CAPG Macrophage-capping protein in Homo sapiens (entries 1 to 293 of 1173)

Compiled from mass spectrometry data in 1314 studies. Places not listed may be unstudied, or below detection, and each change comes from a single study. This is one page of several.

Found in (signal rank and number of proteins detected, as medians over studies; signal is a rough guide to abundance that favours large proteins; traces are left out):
* skin-derived mast cells; no. 7 of 4100 (1 study)
* microglia; no. 20 of 7200 (1 study)
* MNT-1 cells; no. 20 of 5800 (2 studies, 14 to 25)
* skin mast cells; no. 15 of 2900 (1 study)
* adipose tissue mast cells; no. 17 of 3000 (1 study)
* SK-MEL-28 cells; no. 26 of 7000 (2 studies, 15 to 38)
* monocyte-derived macrophages; no. 33 of 3400 (11 studies, middle half 17 to 130)
* THP-1 cells (Homo sapiens with Mycobacterium marinum); no. 35 of 3100 (1 study)
* K029A cells; no. 57 of 6600 (1 study)
* circulating osteoprogenitor cells; no. 40 of 2900 (1 study)
* Mono-Mac-6 cells; no. 66 of 6000 (1 study)
* HSB-2 cells; no. 53 of 3300 (1 study)
* macrophages; no. 60 of 3600 (2 studies, 51 to 68)
* iPSC-derived microglia; no. 70 of 4800 (4 studies, 24 to 110)
* monocyte-derived mature dendritic cells (Homo sapiens with Human alphaherpesvirus 2); no. 64 of 3900 (1 study)
* MOLT-16 cells; no. 71 of 3400 (1 study)
* OCI cells; no. 66 of 2900 (1 study)
* monocyte-derived mature dendritic cells; no. 77 of 3900 (1 study)
* monocytes; no. 68 of 2900 (4 studies, 52 to 86)
* monocyte-derived mature dendritic cells (Homo sapiens with Human alphaherpesvirus 1); no. 80 of 3900 (1 study)
* iPSC-derived macrophages; no. 87 of 4500 (4 studies, 33 to 120)
* 451Lu cells; no. 85 of 4000 (1 study)
* AsPC-1 cells; no. 89 of 4000 (3 studies, 71 to 500)
* MM6 cells; no. 120 of 5900 (1 study)
* ML-2 cells; no. 120 of 5800 (1 study)
* SKM-1 cells; no. 120 of 6000 (1 study)
* monocytes (Homo sapiens with Zika virus); no. 83 of 2800 (1 study)
* U-937 cells; no. 120 of 4900 (7 studies, 71 to 980)
* THP-1 macrophages; no. 110 of 4000 (10 studies, middle half 82 to 200)
* mature monocyte-derived dendritic cells (Homo sapiens with human herpesvirus 2); no. 100 of 3800 (1 study)
* HPAF-II cells; no. 93 of 2700 (3 studies, 76 to 220)
* 1321N1 cells; no. 200 of 11000 (1 study)
* Capan-2 cells; no. 97 of 2400 (3 studies, 62 to 130)
* thyroid gland; no. 130 of 4000 (3 studies, 110 to 240)
* NB4 cells; no. 140 of 4900 (2 studies, 55 to 230)
* HGEK-16 gingival keratinocytes (Homo sapiens with Aggregatibacter actinomycetemcomitans); no. 120 of 3300 (1 study)
* lung alveoli; no. 85 of 1700 (1 study)
* amnion; no. 98 of 2100 (1 study)
* intermediate monocytes; no. 140 of 4100 (1 study)
* HGEK-16 gingival keratinocytes (Homo sapiens with Aggregatibacter aphrophilus); no. 120 of 3300 (1 study)
* neutrophils; no. 120 of 3100 (4 studies, 100 to 180)
* HGEK-16 gingival keratinocytes (Homo sapiens with Aggregatibacter aphrophilus with Aggregatibacter actinomycetemcomitans); no. 130 of 3300 (1 study)
* cartilage chondrocytes; no. 130 of 3100 (1 study)
* AML blasts; no. 180 of 5800 (2 studies)
* SK-MEL-239 cells; no. 160 of 4700 (1 study)
* chronic lymphocytic leukemia cells; no. 150 of 3800 (3 studies, 120 to 210)
* oral squamous cell carcinoma; no. 160 of 4600 (1 study)
* SIG-M5 cells; no. 180 of 5800 (1 study)
* liver metastasis; no. 200 of 7000 (1 study)
* tumor interstitial fluid; no. 91 of 1400 (2 studies, 88 to 94)
* blood neutrophils; no. 150 of 3500 (10 studies, middle half 130 to 260)
* articular chondrocytes; no. 160 of 4000 (2 studies, 150 to 180)
* mature scar; no. 96 of 1400 (1 study)
* pancreatic tumor; no. 180 of 5100 (4 studies, 140 to 240)
* mature monocyte-derived dendritic cells (Homo sapiens with human herpesvirus 1); no. 160 of 3800 (1 study)
* lymph node; no. 120 of 2000 (1 study)
* MV4-11 cells; no. 220 of 6300 (6 studies, 95 to 360)
* A-498 cells; no. 200 of 5300 (2 studies, 64 to 350)
* sonicate fluid; no. 120 of 1900 (2 studies, 110 to 130)
* podocytes; no. 150 of 2700 (2 studies, 130 to 170)
* mature monocyte-derived dendritic cells; no. 180 of 3800 (1 study)
* lung adenocarcinoma cells; no. 220 of 5600 (3 studies, 130 to 1000)
* HGEK-16 gingival keratinocytes; no. 160 of 3100 (1 study)
* head and neck squamous cell carcinoma tumor; no. 290 of 9200 (1 study)
* naive B cells; no. 170 of 3300 (2 studies, 100 to 250)
* melanoma tumor; no. 160 of 2700 (1 study)
* renal proximal tubular epithelial cells; no. 270 of 7500 (1 study)
* exocrine pancreas parenchyma; no. 160 of 2500 (1 study)
* Caki-2 cells; no. 140 of 2100 (2 studies, 110 to 180)
* organotypic epidermis; no. 260 of 6700 (1 study)
* bronchoalveolar lavage fluid; no. 140 of 1800 (5 studies, 74 to 190)
* HCCLM3 cells; no. 250 of 5800 (1 study)
* THP-1 macrophages (Homo sapiens with Vaccinia virus); no. 280 of 7200 (1 study)
* OCI-AML2 cells; no. 240 of 5200 (2 studies, 200 to 270)
* breast tumor; no. 190 of 3200 (9 studies, middle half 130 to 300)
* lung tumor; no. 230 of 4700 (5 studies, 150 to 360)
* 786-O cells; no. 140 of 1600 (3 studies, 60 to 580)
* skin organoid epidermis; no. 290 of 7100 (1 study)
* lung; no. 190 of 2900 (10 studies, middle half 150 to 330)
* renal proximal tubular epithelial cells (Homo sapiens with BK polyomavirus); no. 300 of 7500 (1 study)
* THP-1 cells; no. 230 of 4400 (20 studies, middle half 89 to 300)
* OCI-AML3 cells; no. 230 of 4300 (3 studies, 180 to 420)
* DKFZ-BT40 cells; no. 260 of 5600 (1 study)
* CD34+ hematopoietic stem/progenitor cells; no. 300 of 7000 (1 study)
* CD8+ T cell clones; no. 190 of 2800 (1 study)
* KG-1 cells; no. 280 of 6000 (1 study)
* metastatic pancreatic ductal adenocarcinoma tumor; no. 300 of 7000 (1 study)
* SKOV3-IP1 cells; no. 290 of 6300 (1 study)
* gingival crevicular fluid (Homo sapiens with microbial community); no. 180 of 2500 (1 study)
* WM989-A6-G3 cells; no. 62 of 280 (1 study)
* monocyte-derived dendritic cells; no. 170 of 2100 (1 study)
* ACHN cells; no. 220 of 3400 (1 study)
* trophectoderm-like cells; no. 340 of 8600 (1 study)
* alveolar type 2 epithelial cells; no. 190 of 2600 (1 study)
* synovial fibroblasts; no. 170 of 2200 (3 studies, 74 to 220)
* pancreatic tumor epithelium; no. 210 of 3200 (1 study)
* urinary bladder; no. 210 of 3100 (2 studies, 45 to 380)
* bone marrow leukemic blasts; no. 180 of 2200 (1 study)
* ocular surface; no. 150 of 1600 (1 study)
* RPTEC/TERT1 cells; no. 220 of 3300 (2 studies, 150 to 300)
* cultured adipocytes; no. 300 of 6000 (1 study)
* epithelium overlying fibroblastic foci; no. 200 of 2500 (1 study)
* MOLM-13 cells; no. 270 of 4800 (4 studies, 220 to 550)
* 3D bone model; no. 230 of 3300 (1 study)
* carotid artery; no. 180 of 2200 (1 study)
* oral squamous cell carcinoma tissue; no. 160 of 1700 (1 study)
* B cells; no. 220 of 2900 (3 studies, 79 to 280)
* SK-OV-3 cells; no. 250 of 3900 (5 studies, 57 to 630)
* bronchial epithelial cells (Homo sapiens with Severe acute respiratory syndrome coronavirus 2); no. 300 of 5400 (1 study)
* bronchial epithelial cells (Homo sapiens with Severe acute respiratory syndrome-related coronavirus); no. 300 of 5400 (1 study)
* rectal cancer; no. 260 of 4000 (1 study)
* U1 cells (Homo sapiens with Human immunodeficiency virus 1); no. 340 of 6400 (1 study)
* pancreatic stroma; no. 190 of 2000 (1 study)
* uterine fluid; no. 210 of 2400 (1 study)
* pancreatic cancer cell lines; no. 250 of 3500 (1 study)
* fibroblastic foci; no. 190 of 2000 (2 studies, 100 to 280)
* peripheral blood leukemia cells; no. 320 of 5600 (3 studies, 250 to 330)
* RCC4 cells; no. 350 of 6300 (1 study)
* melanoma; no. 340 of 6100 (2 studies, 300 to 380)
* A1847 cells; no. 290 of 4400 (1 study)
* induced regulatory T cells; no. 260 of 3500 (1 study)
* MFM223 and MDA-MB-231 cells; no. 370 of 6900 (1 study)
* esophageal epithelium; no. 220 of 2500 (1 study)
* tear fluid and conjunctival cells; no. 150 of 1100 (1 study)
* OCI-AML5 cells; no. 340 of 5900 (1 study)
* stratum corneum; no. 270 of 3500 (1 study)
* LOUCY cells; no. 270 of 3600 (1 study)
* PEER cells; no. 270 of 3400 (1 study)
* intestinal organoid monolayers (Homo sapiens with microbial community); no. 370 of 6300 (1 study)
* synovial membrane; no. 390 of 7000 (1 study)
* dermis; no. 220 of 2300 (3 studies, 110 to 460)
* OKF6/TERT1 cells; no. 310 of 4100 (1 study)
* RS4;11 cells; no. 360 of 5800 (1 study)
* cartilage; no. 120 of 620 (1 study)
* PL-21 cells; no. 360 of 5700 (1 study)
* tear fluid; no. 220 of 2100 (8 studies, middle half 180 to 260)
* THP-1 cells (Homo sapiens with Semliki Forest virus); no. 340 of 4900 (1 study)
* epidermis; no. 220 of 2100 (4 studies, 88 to 330)
* colorectal tumor; no. 310 of 4000 (5 studies, 260 to 580)
* leukemic stem/progenitor cells; no. 430 of 7800 (1 study)
* tumor-associated macrophages; no. 330 of 4700 (2 studies, 47 to 620)
* peripheral blood AML blasts; no. 360 of 5500 (1 study)
* pancreatic ductal adenocarcinoma xenograft (Homo sapiens with Mus musculus); no. 260 of 2800 (1 study)
* peripheral blood leukocytes; no. 320 of 4100 (1 study)
* kidney tubular epithelial cells; no. 480 of 9200 (1 study)
* limbal epithelial stem cells; no. 320 of 4100 (1 study)
* intestinal epithelial cell monolayers; no. 370 of 5500 (1 study)
* ovarian tumor; no. 430 of 7300 (3 studies, 290 to 450)
* low-grade serous ovarian carcinoma cell lines; no. 370 of 5500 (1 study)
* Hs 578T cells; no. 380 of 5600 (2 studies, 250 to 500)
* LM3 cells; no. 370 of 5300 (1 study)
* spleen; no. 290 of 3200 (1 study)
* endometrium; no. 320 of 4000 (1 study)
* bronchial epithelial cells; no. 310 of 3700 (3 studies, 150 to 500)
* gingival crevicular fluid; no. 150 of 880 (1 study)
* kidney tubules; no. 360 of 5000 (1 study)
* pleura; no. 380 of 5500 (1 study)
* AML cells; no. 390 of 5800 (4 studies, 250 to 1200)
* tonsil; no. 310 of 3600 (2 studies, 120 to 490)
* T cells; no. 320 of 3700 (7 studies, 180 to 980)
* keratinocytes; no. 340 of 4100 (6 studies, 150 to 450)
* MCF10A cells; no. 310 of 3400 (11 studies, middle half 260 to 620)
* Burkitt lymphoma tumor; no. 370 of 4900 (1 study)
* H1975 cells; no. 290 of 3000 (1 study)
* NCI-H1975 cells; no. 400 of 5500 (2 studies, 390 to 410)
* AGS cells; no. 400 of 5300 (3 studies, 390 to 620)
* Caki-1 cells; no. 260 of 2200 (3 studies, 170 to 300)
* KARPAS-45 cells; no. 320 of 3400 (1 study)
* SCC13 cells; no. 370 of 4400 (1 study)
* cervix; no. 120 of 460 (1 study)
* buccal epithelial cells; no. 120 of 440 (1 study)
* CD4+ CAR-T cells; no. 400 of 5100 (1 study)
* white blood cells; no. 260 of 2100 (2 studies, 130 to 380)
* HMEC-1 cells; no. 320 of 3300 (1 study)
* urothelial cells; no. 490 of 7500 (1 study)
* pancreatic tumor stroma; no. 250 of 1900 (1 study)
* T-ALL cells; no. 490 of 7500 (1 study)
* MKN cells; no. 270 of 2200 (1 study)
* gastric tumor tissue immune cells; no. 230 of 1600 (1 study)
* SK-HEP-1 cells; no. 340 of 3600 (1 study)
* MDA-MB-231 cells; no. 370 of 4100 (40 studies, middle half 260 to 490)
* urothelial cells (Homo sapiens with BK polyomavirus); no. 510 of 7500 (1 study)
* gingiva; no. 220 of 1400 (1 study)
* low-density neutrophils; no. 340 of 3200 (1 study)
* skin tumor; no. 350 of 3500 (2 studies, 120 to 580)
* nasal secretions; no. 220 of 1400 (1 study)
* TEX cells; no. 490 of 6800 (1 study)
* Tig120 fibroblasts; no. 350 of 3500 (1 study)
* U-87 MG cells; no. 430 of 5200 (4 studies, 360 to 990)
* EOL-1 cells; no. 460 of 5900 (1 study)
* SW1990 cells; no. 510 of 7000 (1 study)
* CFPAC-1 cells; no. 280 of 2200 (2 studies, 240 to 330)
* Jurkat cells; no. 430 of 5000 (20 studies, middle half 250 to 540)
* N/TERT keratinocytes; no. 420 of 4700 (1 study)
* OE19 cells; no. 360 of 3200 (1 study)
* OVCAR-8 cells; no. 490 of 6000 (3 studies, 350 to 650)
* BLM cells; no. 560 of 7700 (1 study)
* tumor; no. 500 of 6200 (1 study)
* HPDE cells; no. 330 of 2500 (1 study)
* sputum; no. 240 of 1400 (4 studies, 120 to 560)
* honeycomb cyst airway; no. 390 of 3500 (1 study)
* epidermis of skin equivalent; no. 400 of 3700 (1 study)
* skin; no. 280 of 1900 (16 studies, middle half 220 to 370)
* upper respiratory tract swabs (Homo sapiens with Severe acute respiratory syndrome coronavirus 2); no. 230 of 1200 (1 study)
* CD8+ CAR-T cells; no. 530 of 6400 (1 study)
* WI-38 cells; no. 340 of 2500 (1 study)
* H4 cells; no. 480 of 5100 (1 study)
* peripheral blood mononuclear cells; no. 520 of 5900 (5 studies, 120 to 1200)
* bone marrow; no. 420 of 3800 (2 studies, 210 to 630)
* HCC1937 cells; no. 430 of 4100 (1 study)
* ALL-SIL cells; no. 390 of 3300 (1 study)
* mammary epithelial and breast cancer cell lines; no. 440 of 4300 (1 study)
* mammary xenograft tumor (Homo sapiens with Mus musculus); no. 610 of 8100 (1 study)
* bile duct; no. 360 of 2800 (2 studies, 300 to 410)
* luminal progenitor cells; no. 530 of 5800 (1 study)
* colon; no. 460 of 4300 (9 studies, middle half 400 to 580)
* PSN1 cells; no. 650 of 8900 (1 study)
* epidermal keratinocytes; no. 380 of 2900 (3 studies, 270 to 1000)
* aortic valve; no. 430 of 3800 (1 study)
* JSQ-3 cells; no. 400 of 3300 (1 study)
* olfactory neuroepithelial cells; no. 380 of 2900 (1 study)
* breast cell lines; no. 340 of 2300 (1 study)
* MDA-MB-415 cells; no. 450 of 4000 (1 study)
* mural thrombus; no. 290 of 1700 (1 study)
* pancreatic stellate cells; no. 360 of 2600 (2 studies, 310 to 420)
* dermal fibroblasts; no. 520 of 5300 (10 studies, middle half 240 to 750)
* mobilized peripheral blood CD34+ cells; no. 650 of 8300 (1 study)
* esophagus; no. 420 of 3400 (5 studies, 160 to 520)
* gastric tumor tissue; no. 280 of 1500 (1 study)
* breast; no. 340 of 2300 (6 studies, 100 to 1100)
* colon mucosa; no. 450 of 3700 (4 studies, 380 to 600)
* MUTZ-3 cells; no. 470 of 4200 (1 study)
* leukocytes; no. 220 of 880 (1 study)
* colorectal adenoma; no. 530 of 5200 (2 studies, 480 to 580)
* KG-1a cells; no. 570 of 6000 (1 study)
* epithelial cells; no. 400 of 2900 (1 study)
* lung airway cells; no. 290 of 1500 (1 study)
* breast lobules; no. 230 of 900 (1 study)
* thymus; no. 420 of 3100 (1 study)
* gastric cancer cell lines; no. 660 of 7500 (1 study)
* Calu-3 cells (Homo sapiens with Severe acute respiratory syndrome coronavirus 2); no. 650 of 7400 (4 studies, 480 to 1100)
* anterior lens capsule; no. 560 of 5500 (1 study)
* skin fibroblasts; no. 480 of 4100 (9 studies, middle half 230 to 690)
* COR-L24 cells; no. 700 of 8500 (1 study)
* ABC-1 cells; no. 440 of 3300 (1 study)
* bone marrow mesenchymal stem cells; no. 480 of 4000 (3 studies, 410 to 520)
* HaCaT cells (Homo sapiens with Human alphaherpesvirus 1); no. 590 of 5800 (1 study)
* cultured breast cell line; no. 640 of 6900 (1 study)
* SW1710 cells; no. 390 of 2500 (1 study)
* ECRF24 cells; no. 450 of 3300 (1 study)
* hCMEC/D3 cells; no. 580 of 5500 (2 studies, 400 to 760)
* placenta barrier model; no. 660 of 7000 (1 study)
* saliva; no. 200 of 650 (12 studies, middle half 170 to 270)
* MDA-MB-468 cells; no. 590 of 5600 (5 studies, 420 to 1500)
* ascending colon; no. 370 of 2300 (1 study)
* naive pluripotent stem cells; no. 520 of 4300 (1 study)
* motor cortex; no. 440 of 3000 (1 study)
* ovarian carcinoma; no. 530 of 4400 (1 study)
* arterial media; no. 210 of 670 (1 study)
* BT-549 cells; no. 620 of 5900 (4 studies, 340 to 900)
* kidney; no. 450 of 3100 (8 studies, middle half 420 to 540)
* colon cancer cells; no. 630 of 6100 (1 study)
* DAOY cells; no. 620 of 5900 (2 studies, 380 to 870)
* thrombus; no. 340 of 1800 (2 studies)
* mitral valve; no. 450 of 3000 (1 study)
* iris; no. 430 of 2800 (1 study)
* colon submucosa/wall; no. 450 of 3000 (1 study)
* metastatic tumor; no. 380 of 2100 (1 study)
* pancreatic cancer cells; no. 700 of 7000 (2 studies, 580 to 810)
* CCRF-CEM cells; no. 500 of 3600 (1 study)
* articular cartilage; no. 210 of 630 (3 studies, 150 to 650)
* H441 cells; no. 730 of 7600 (3 studies, 290 to 1300)
* kidney cortex; no. 470 of 3100 (3 studies, 52 to 1200)
* NCI-H838 cells; no. 480 of 3100 (1 study)
* PL45 cells; no. 420 of 2500 (1 study)
* saliva (microbial community with Homo sapiens); no. 280 of 1100 (1 study)
* lymph node perfusate; no. 330 of 1500 (1 study)
* CD34+ bone marrow cells; no. 560 of 4100 (1 study)
* bronchoalveolar lavage fluid (Homo sapiens with Severe acute respiratory syndrome coronavirus 2); no. 240 of 720 (1 study)
* jejunal enterocytes; no. 690 of 6200 (1 study)
* thyroid; no. 400 of 1900 (3 studies, 320 to 480)
* Panc-1 cells; no. 660 of 5300 (7 studies, 420 to 1300)
* PC-3 cells; no. 720 of 6400 (9 studies, middle half 640 to 1100)
* EGI-1 cells; no. 690 of 5800 (1 study)
* IMR-90 cells; no. 790 of 7500 (1 study)
* RERF-LC-KJ cells; no. 520 of 3300 (1 study)
* ileum; no. 550 of 3500 (1 study)
* triple-negative breast cancer cells; no. 440 of 2300 (1 study)
* osteoblasts; no. 780 of 7100 (1 study)
* kidney tubulointerstitium; no. 770 of 6800 (1 study)
* CD4+CCR6+ T cells; no. 660 of 5000 (1 study)
* infrarenal aorta; no. 450 of 2300 (1 study)
* SW48 cells; no. 540 of 3400 (1 study)